## Glycine max LOC100815570 (Uncharacterized protein)

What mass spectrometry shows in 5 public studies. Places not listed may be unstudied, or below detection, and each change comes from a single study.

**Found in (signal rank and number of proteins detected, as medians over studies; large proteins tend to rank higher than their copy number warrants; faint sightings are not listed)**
• radicle — no. 550 of 3100 (1 study)
• seed — no. 690 of 3500 (1 study)
• alternative protein food — no. 950 of 4300 (1 study)
• root — no. 1200 of 5500 (1 study)
• leaf — no. 4700 of 7200 (1 study)